Title: AAA+ ATPase domain-containing protein (NCU06484), Neurospora crassa [Q7RYJ0]

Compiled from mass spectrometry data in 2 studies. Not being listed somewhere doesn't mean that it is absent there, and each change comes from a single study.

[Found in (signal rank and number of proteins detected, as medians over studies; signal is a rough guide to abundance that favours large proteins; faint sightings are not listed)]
* mycelium  rank 2000 of 3600 (1 study)
* cultured cells  rank 2200 of 3600 (1 study)
* conidia  rank 2400 of 3600 (1 study)